**Bone morphogenetic protein receptor type-2 (BMPR2), Homo sapiens**

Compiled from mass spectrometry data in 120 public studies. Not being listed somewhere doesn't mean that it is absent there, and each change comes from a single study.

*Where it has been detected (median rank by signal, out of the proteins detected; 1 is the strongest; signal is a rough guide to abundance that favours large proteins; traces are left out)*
• adrenal gland: no. 510 of 6300 (1 study)
• blood outgrowth endothelial cells: no. 870 of 8300 (1 study)
• liver endothelial cells: no. 1000 of 8400 (1 study)
• aortic endothelial cells: no. 1000 of 8600 (1 study)
• brain endothelial cells: no. 1100 of 8500 (1 study)
• kidney endothelial cells: no. 1100 of 8500 (1 study)
• lung endothelial cells: no. 1100 of 8500 (1 study)
• cardiac endothelial cells: no. 1100 of 8400 (1 study)
• urine: no. 590 of 1700 (6 studies, 310 to 950)
• MNT-1 cells: no. 1700 of 5800 (2 studies, 590 to 2800)
• Ewing sarcoma cells: no. 2200 of 7300 (1 study)
• COR-L24 cells: no. 2400 of 8500 (1 study)
• MAST109 cells: no. 2500 of 8700 (1 study)
• Mast97 cells: no. 2500 of 8700 (1 study)
• perirhinal cortex: no. 2000 of 4900 (1 study)
• HUVEC: no. 2500 of 7500 (2 studies, 1100 to 3900)
• frontal cortex: no. 1900 of 4100 (3 studies, 1500 to 4300)
• KCNR cells: no. 2800 of 8700 (1 study)
• prefrontal cortex: no. 2900 of 8500 (1 study)
• cerebral cortex: no. 2500 of 5600 (3 studies, 2400 to 2800)
• entorhinal cortex: no. 2400 of 4800 (1 study)
• BT-549 cells: no. 3100 of 7500 (1 study)
• brain: no. 2700 of 5500 (2 studies, 2500 to 2800)
• proximal tubular epithelial cells: no. 2900 of 6400 (1 study)
• CA1 region of hippocampus: no. 2700 of 5300 (1 study)
• MDA-MB-231 cells: no. 3400 of 8300 (2 studies, 1900 to 4800)
• temporal cortex: no. 2600 of 4800 (2 studies, 2400 to 2800)
• cardiac organoids: no. 3100 of 6600 (1 study)
• BT-20 cells: no. 3400 of 8100 (1 study)
• K029A cells: no. 3100 of 6600 (1 study)
• cortical organoids: no. 2900 of 5500 (2 studies, 2700 to 3100)
• hippocampus: no. 2800 of 4700 (2 studies, 2700 to 2800)
• fibroblasts (Homo sapiens with Murine respirovirus): no. 3700 of 7300 (1 study)
• white matter: no. 3600 of 6900 (1 study)
• cultured cancer cells: no. 4000 of 8300 (1 study)
• fibroblasts: no. 3900 of 7500 (2 studies, 3600 to 4100)
• dermal microvascular endothelial cells: no. 3600 of 6500 (1 study)
• valve interstitial cells: no. 4100 of 7600 (1 study)
• Huh7 cells: no. 5000 of 11000 (1 study)
• ARPE-19 cells: no. 4400 of 8300 (1 study)
• induced neurons: no. 4300 of 8000 (2 studies, 3800 to 4900)
• N/TERT-1 keratinocytes: no. 4000 of 6900 (1 study)
• iPSC-derived neural cells: no. 4400 of 8300 (1 study)
• 1321N1 cells: no. 5200 of 11000 (1 study)
• kidney tubular epithelial cells: no. 4800 of 9200 (1 study)
• iPSC-derived neurons: no. 4300 of 7500 (2 studies, 4000 to 4600)
• HFFF-TERT fibroblasts (Homo sapiens with human cytomegalovirus): no. 4300 of 7300 (1 study)
• mesenchymal stem cells: no. 4100 of 6300 (1 study)
• IMR-90 cells: no. 4700 of 7500 (1 study)
• liver sinusoidal endothelial cells: no. 4700 of 6800 (1 study)
• breast tumor: no. 4700 of 6700 (1 study)
• Calu-3 cells: no. 5000 of 7400 (1 study)
• MDA-MB-468 cells: no. 6200 of 11000 (1 study)
• trophectoderm-like cells: no. 5600 of 8600 (1 study)
• endothelial colony forming cells: no. 5600 of 8300 (1 study)
• NCI-H929 cells: no. 5700 of 8500 (1 study)
• HT-1080 cells: no. 5800 of 8900 (1 study)
• SK-MEL-28 cells: no. 6600 of 11000 (1 study)
• D283 Med cells: no. 6300 of 9600 (1 study)
• lung: no. 6800 of 9800 (2 studies, 6000 to 7500)

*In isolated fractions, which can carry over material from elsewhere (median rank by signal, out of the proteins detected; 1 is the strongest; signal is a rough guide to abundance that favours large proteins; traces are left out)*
• HF-TERT fibroblasts, cell surface (Homo sapiens with human cytomegalovirus): no. 120 of 1700 (1 study)
• BEL-1 cells, cell surface: no. 180 of 2300 (1 study)
• HFFF-TERT fibroblasts, cell surface: no. 200 of 1900 (2 studies, 190 to 220)
• HaCaT cells, cell surface: no. 170 of 1100 (1 study)
• plasma cells, cell surface: no. 320 of 3500 (1 study)
• SUP-B15 cells, cell surface: no. 300 of 2300 (1 study)
• B-ALL cell lines, cell surface: no. 180 of 750 (1 study)
• EBV B lymphoblastoid cells, cell surface: no. 400 of 2700 (1 study)
• REH cells, cell surface: no. 390 of 2300 (1 study)
• N/TERT keratinocytes, cell surface: no. 440 of 2800 (1 study)
• TOM-1 cells, cell surface: no. 400 of 2300 (1 study)
• RS4;11 cells, cell surface: no. 450 of 2600 (1 study)
• ARH-77 cells, cell surface: no. 460 of 2500 (1 study)
• HEK293T cells, extracellular vesicles: no. 480 of 2500 (1 study)
• HEK293T cells, lysosomes: no. 490 of 2600 (1 study)
• pancreatic stellate cells, cell surface: no. 400 of 1800 (1 study)
• SEM cells, cell surface: no. 480 of 2400 (1 study)
• MRC-5 cells, membranes: no. 680 of 2800 (1 study)
• myoblasts, membranes: no. 860 of 3000 (1 study)
• A549 cells, late endosomes (Homo sapiens with Influenza A virus): no. 2000 of 7200 (1 study)
• A549 cells, early endosomes (Homo sapiens with Influenza A virus): no. 2100 of 7400 (1 study)

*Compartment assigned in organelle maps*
• plasma membrane: HFFF2 cells, U2OS cells, iNeurons

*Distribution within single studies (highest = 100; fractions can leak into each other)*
• endometrium cancer cell lines 100, soft tissue cancer cell lines 89, pleura cancer cell lines 84, bone cancer cell lines 83, down to haematopoietic and lymphoid cancer cell lines 33
• BT-549 cells 100, MDA-MB-453 cells 70, MDA-MB-468 cells 70, MDA-MB-231 cells 64, down to HCC1937 cells 43
• BEL-1 cells cell surface 100, SUP-B15 cells cell surface 62, TOM-1 cells cell surface 54, REH cells cell surface 47, down to BV-173 cells cell surface 15
• COG-LL-356h cells 100, CCRF-SB cells 96, COG-LL-319h cells 86, COG-LL-402h cells 79, down to MOLT-14 cells 23
• COR-L24 cells 100, TT cells 3, SU.86.86 cells 1, KYSE-270 cells 1
• fractions of MDA-MB-231 cells: small extracellular vesicles 100, blebbisomes 63, motile vesicles 38, large extracellular vesicles 33

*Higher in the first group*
• EBV infection (28 days) vs uninfected, in primary B cells isolated from human peripheral blood and cultured: 1.7-fold (n=3)
• interferon gamma vs untreated, in human blood outgrowth endothelial cells grown in culture: 1.8-fold (n=3)
• IFNα2a vs untreated, in cell surface-enriched proteins from primary human CD14+ monocytes cultured overnight: 1.5-fold (n=5)
• cortical organoids (IDMA medium) vs undifferentiated iPSCs, in 10-week cortical organoids differentiated from human induced pluripotent stem cells vs human induced pluripotent stem cells (UCLiOO017-A-1 line): quantified only in IDMA organoid (n=3)
• cortical organoids (BrainPhys medium) vs undifferentiated iPSCs, in 10-week cortical organoids differentiated from human induced pluripotent stem cells vs human induced pluripotent stem cells (UCLiOO017-A-1 line): quantified only in BrainPhys organoid (n=3)
• Torin plus ATR inhibitor vs Torin alone, in cultured human cells (FamB set): 1.5-fold (n=4)
• STM METTL3 inhibitor vs DMSO, in cultured human cells: 1.5-fold (n=4)
• 14 days of differentiation (PBS) vs undifferentiated, in human neural stem cells differentiated in culture for 14 days vs human neural stem cells in culture: 3.5-fold (n=3)
• alternative oxidase expression vs none, in COX4I1/COX4I2 knockout cells, in human HEK293 cells: 2.2-fold (n=3, technical repeats)
• alternative oxidase expression vs none, in COX6B1 knockout cells, in human HEK293 cells: 4.3-fold (n=3, technical repeats)
• TSPAN3 overexpression vs CD63 overexpression, in extracellular vesicles from human HEK-293T cells: 1.6-fold (n=3)
• MG132 (from 2 h after infection) vs no MG132, in vaccinia virus infection at 12 h, in human HFFF-TERT fibroblasts: 1.7-fold (n=3)
• elesclomol with CuCl2 vs vehicle (DMSO), in human HT-1080 fibrosarcoma cells: 1.8-fold (n=3)
• RSL3 vs vehicle (DMSO), in human HT-1080 fibrosarcoma cells: 1.5-fold (n=3)
• 10 mM FAC vs untreated, in human Huh7 hepatoma cells: 2.2-fold (n=4)
• 10 mM FAC with copper vs untreated, in human Huh7 hepatoma cells: 2.1-fold (n=4)
• Ngn2-induced neurons (18 days) vs hiPSCs, in human hiPSC-derived Ngn2-induced neurons vs human hiPSCs: quantified only in iN neurons (n=2)
• day 4 vs day 0 of neuronal differentiation, in H9 human embryonic stem cells differentiating into induced neurons by NGN2 induction: 2.2-fold (n=2)
• day 6 vs day 0 of neuronal differentiation, in H9 human embryonic stem cells differentiating into induced neurons by NGN2 induction: 3.3-fold (n=2)
• day 8 vs day 0 of neuronal differentiation, in H9 human embryonic stem cells differentiating into induced neurons by NGN2 induction: 4.2-fold (n=2)
• day 10 vs day 0 of neuronal differentiation, in H9 human embryonic stem cells differentiating into induced neurons by NGN2 induction: 5.2-fold (n=2)
• day 12 vs day 0 of neuronal differentiation, in H9 human embryonic stem cells differentiating into induced neurons by NGN2 induction: 5.4-fold (n=2)
• day 17 of differentiation vs day 0, in human induced pluripotent stem cells differentiated into keratinocytes in culture: quantified only in Day 17 (n=5)
• day 7 of neuronal differentiation vs undifferentiated iPSCs, in human KOLF2.1J iPSCs differentiated into neurons in culture: 5.6-fold (n=5)
• day 10 of neuronal differentiation vs undifferentiated iPSCs, in human KOLF2.1J iPSCs differentiated into neurons in culture: 5.7-fold (n=5)
• day 14 of neuronal differentiation vs undifferentiated iPSCs, in human KOLF2.1J iPSCs differentiated into neurons in culture: 7.6-fold (n=5)
• day 21 of neuronal differentiation vs undifferentiated iPSCs, in human KOLF2.1J iPSCs differentiated into neurons in culture: 9.9-fold (n=5)
• day 28 of neuronal differentiation vs undifferentiated iPSCs, in human KOLF2.1J iPSCs differentiated into neurons in culture: 9.2-fold (n=5)
• day 4 of differentiation vs day 0 iPSCs, in human Ff-I01 iPSCs differentiated into hepatocyte-like cells in 2D culture: 4.6-fold (n=2)
• day 7 of differentiation vs day 0 iPSCs, in human Ff-I01 iPSCs differentiated into hepatocyte-like cells in 2D culture: 2.4-fold (n=3)
• day 9 of differentiation vs day 0 iPSCs, in human Ff-I01 iPSCs differentiated into hepatocyte-like cells in 2D culture: 2.4-fold (n=3)
• day 11 of differentiation vs day 0 iPSCs, in human Ff-I01 iPSCs differentiated into hepatocyte-like cells in 2D culture: 3.9-fold (n=3); this study has 3 more such comparisons
• MYLIP knockdown vs non-targeting control, in lysosomes isolated by Lyso-IP from human K562 CRISPRi cells (total lysosomal extract): 1.5-fold (n=3)
• ATP6V1E1 knockdown vs non-targeting control, in lysosomes isolated by Lyso-IP from human K562 CRISPRi cells (total lysosomal extract): 3-fold (n=3)
• TGFb vs serum-free medium alone, in human LX2 hepatic stellate cells: 2.9-fold (n=3)
• TGF-β1 vs untreated, in human LX-2 hepatic stellate cell line lysates: 3.3-fold (n=6)
• palbociclib (7 days) vs DMSO, in serum-containing medium, in human MDA-MB-231 breast cancer cells: 1.6-fold (n=2)
• EZH2 inhibitor vs DMSO, in human OCI-Ly18 diffuse large B cell lymphoma cells: 1.7-fold (n=4)
• DOT1L inhibitor plus EZH2 inhibitor vs DMSO, in human OCI-Ly18 diffuse large B cell lymphoma cells: 1.7-fold (n=4)
• RMC-7977 (168 h) vs DMSO, in human PANC-1 pancreatic cancer cells: 2.3-fold (n=3)
• EZH2 inhibitor vs DMSO, in human SU-DHL-6 diffuse large B cell lymphoma cells: 2-fold (n=4)
• DOT1L inhibitor plus EZH2 inhibitor vs DMSO, in human SU-DHL-6 diffuse large B cell lymphoma cells: 1.9-fold (n=4)
• chloroquine vs untreated, in small extracellular vesicles from human triple-negative breast cancer cells: 1.6-fold (n=3)
• chloroquine vs untreated, both in MAP1LC3B knockout, in small extracellular vesicles from human triple-negative breast cancer cells: 1.5-fold (n=2)
• laminar shear stress vs static, in human umbilical vein endothelial cells (HUVEC) cultured under flow or static conditions: 1.8-fold (n=4)
• oscillatory shear stress vs static, in human umbilical vein endothelial cells (HUVEC) cultured under flow or static conditions: 1.9-fold (n=4)

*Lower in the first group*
• adrenocortical tumour vs normal adrenal tissue, in adrenal gland tissue from children: 1.5-fold (n=32)
• SARS-CoV-2 infection (24 h) vs mock, in human Calu-3 cells: 1.3-fold (n=3)
• TSPAN2 overexpression vs CD63 overexpression, in extracellular vesicles from human HEK-293T cells: 1.7-fold (n=3)
• narciclasine (24 h) vs DMSO, in human HMC3 microglial cells: 2.6-fold (n=3)
• replicative senescent vs proliferative, in NP-40-insoluble fraction of human IMR90 lung fibroblasts: 1.5-fold (n=4)
• replicative senescent vs proliferative, both ATP-supplemented, in NP-40-insoluble fraction of human IMR90 lung fibroblasts: 1.5-fold (n=4)
• Inflachromene (5 days) vs untreated, in proliferative early-passage human IMR90 lung fibroblasts: 2.7-fold (n=3)
• DMAG-17 (3 days) vs untreated, in proliferative early-passage human IMR90 lung fibroblasts: 2.5-fold (n=3)
• iPSC 201B7 vs parental dermal fibroblasts, in human induced pluripotent stem cells 201B7 vs human dermal fibroblasts HDF1388 in culture: quantified only in Fibroblasts (n=3)
• JC polyomavirus infection (day 21) vs mock infection, in small extracellular vesicles from the supernatant of human iPSC-derived astrocytes: 1.9-fold (n=4)
• erdafitinib-resistant vs parental, in human JMSU1 bladder cancer cells: 1.8-fold (n=3)
• chronic BRAF-inhibitor resistant vs parental, both DMSO-treated, in human K029A melanoma cells: 6.4-fold (n=3)
• compound T (48 h) vs DMSO, in human LNCaP cells: 3.5-fold (n=3)
• A-83-01 vs no inhibitor, both with TGFb, in human LX2 hepatic stellate cells: 1.8-fold (n=3)
• 25% cell-free amniotic fluid vs none, both with TGFb, in human LX2 hepatic stellate cells: 1.9-fold (n=3)
• compound T (48 h) vs DMSO, in human PC3 cells: 1.8-fold (n=3)
• JNJ-64619178 plus indisulam (96 h) vs DMSO, in human PSN1 pancreatic cancer cells: 2.2-fold (n=8)
• miR-143 mimic vs scrambled control miRNA, in primary human retinal endothelial cells: 1.7-fold (n=4)

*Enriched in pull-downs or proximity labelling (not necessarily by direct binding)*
• HA-SARS-CoV-2 ORF3 pull-down vs control pull-down, in anti-HA pull-downs from human A549 cells expressing HA-tagged viral proteins: quantified only in SARS2 ORF3 (n=4)
• anti-PD-L1 proximity biotinylation pull-down vs IgG1 isotype control, in streptavidin pull-downs of surface proximity-biotinylated proteins from human BLM melanoma cells: 4-fold (n=3)
• biotinylated glycoproteins vs non-biotinylated background, parental cells, in cell surface of human 293T cells: 45-fold (n=4)
• Flag-UBL3 pull-down vs Flag-UBL3 C113/114A mutant pull-down, in anti-FLAG pull-downs from human MDA-MB-231 cells: quantified only in Flag-UBL3 (n=3)
• 1 µM XO44 probe vs no probe (DMSO only), in XO44 probe pull-downs from human MV4-11 cells: quantified only in Probe only (n=2)

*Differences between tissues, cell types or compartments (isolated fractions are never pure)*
• blood outgrowth endothelial cells vs umbilical vein endothelial cells, both untreated, in Homo sapiens: 1.5-fold higher (n=3)
• isolated cerebral vessels vs bulk cortical tissue, in cortical brain tissue of healthy adult humans: 2.4-fold lower (n=4)
• MoVes vs small EVs, in extracellular vesicles from human MDA-MB-231 breast cancer cells: 2.5-fold lower (n=3)

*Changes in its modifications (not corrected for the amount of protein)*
• S375 phosphorylation (Q13873): 10% serum (10 min) vs untreated, in human ML-1 cells: 6-fold lower (n=4)
• S571 phosphorylation (Q13873): 10% serum (10 min) vs untreated, in human cardiac myocytes (HCM) in culture: 2.1-fold lower (n=4)
• S681 phosphorylation (Q13873): 10% serum (10 min) vs untreated, in human cardiac myocytes (HCM) in culture: 5-fold higher (n=4)
• S757 phosphorylation (Q13873): lapatinib (24 h) vs DMSO, in human OE19 oesophageal adenocarcinoma cells: 2.2-fold higher (n=3)
• S863 phosphorylation (Q13873): DYRK1B-SFB overexpression (doxycycline, 36 h) vs DYRK1B control line, in human RPE1 epithelial cells: 1.8-fold higher (n=2)
• S863 phosphorylation (Q13873): kinase-dead DYRK1A(K188R)-SFB vs wild-type DYRK1A-SFB overexpression, in human RPE-1 retinal pigment epithelial cells: 1.5-fold lower (n=4)